== Cytosine deaminase (FCY1), Saccharomyces cerevisiae ==

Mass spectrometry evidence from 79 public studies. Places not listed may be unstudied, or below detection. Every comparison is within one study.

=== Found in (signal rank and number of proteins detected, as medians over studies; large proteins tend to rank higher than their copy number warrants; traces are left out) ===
cultured cells [no. 780 of 3100 (72 studies, middle half 600 to 1000)]
colonies [no. 760 of 2500 (1 study)]
meiotic cells [no. 970 of 2600 (1 study)]

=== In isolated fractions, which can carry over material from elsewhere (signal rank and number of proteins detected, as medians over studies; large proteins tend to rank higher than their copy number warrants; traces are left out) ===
cultured cells, cytosol [no. 490 of 2600 (1 study)]
cultured cells, nucleus [no. 690 of 3300 (1 study)]
cultured cells, soluble fraction [no. 640 of 2700 (2 studies, 490 to 790)]

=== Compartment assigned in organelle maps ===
cytosol [yeast cells]

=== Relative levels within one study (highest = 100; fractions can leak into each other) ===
fractions of cultured cells: whole 100, ER membranes, Rtn1 immunoisolation 16, crude membranes 15, carbonate-washed membranes 15
fractions of cultured cells: 30 kDa filter retentate 100, 50 kDa filter retentate 76, 100 kDa filter retentate 23
fractions of cultured cells: cytosol 100, 3,000 g pellet 24, 6,000 g pellet 21, 1,000 g pellet 19, down to 78,000 g pellet 5

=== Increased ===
whi2 deletion vs wild type, in Saccharomyces cerevisiae P1 strain colonies grown 4 days on GMA medium: 1.7x (n=3)
psr1 psr2 double deletion vs wild type, in Saccharomyces cerevisiae P1 strain colonies grown 4 days on GMA medium: 1.9x (n=3)
Zeocin vs untreated, in wild-type cells, in chromatin fraction of alpha-factor G1-arrested Saccharomyces cerevisiae cells: 1.4x (n=3)
42 °C for 60 min vs 25 °C, Hsf1-depleted Msn2/4-deleted cells, in Saccharomyces cerevisiae cells: 3x (n=3)
37 °C for 60 min vs 25 °C, Hsf1-depleted Msn2/4-deleted cells, in Saccharomyces cerevisiae cells: 1.6x (n=3)
42 °C for 30 min vs 25 °C, Hsf1-depleted Msn2/4-deleted cells, in Saccharomyces cerevisiae anchor-away strain cells: 2.4x (n=3)
oleate vs glucose as carbon source, in whole cells of Saccharomyces cerevisiae strain BY4741: 1.7x (n=4)
prior heat shock vs no heat shock, 1 h glucose starvation, in haploid Saccharomyces cerevisiae cells grown in SCD medium: 1.7x (n=4)
37 °C vs 23 °C in wild type, in mitochondria isolated from Saccharomyces cerevisiae YPH499 cells: 1.8x (n=4)

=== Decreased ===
tunicamycin (4 h) vs untreated, in wild-type Saccharomyces cerevisiae cells grown in SCD medium: 1.6x (n=4)
Hsf1 depletion with Msn2/Msn4 deletion vs control strain, at 37 °C for 30 min, in Saccharomyces cerevisiae anchor-away strain cells: 1.7x (n=3)
41°C for 4 h vs 25°C, in wild-type, in Saccharomyces cerevisiae BY4741 cells grown in YPD: 2x (n=3)
ethanol vs glucose as carbon source, wild type, in Saccharomyces cerevisiae cells: 3x (n=4)

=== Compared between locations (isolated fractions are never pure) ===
Elo3-isolated ER membranes vs whole cell lysate, in Saccharomyces cerevisiae cells expressing Elo3 bait grown in SCD complete medium: 7.6x lower (n=3)
Rtn1-isolated ER membranes vs whole cell lysate, in Saccharomyces cerevisiae cells expressing Rtn1 bait grown in SCD complete medium: 6.1x lower (n=3)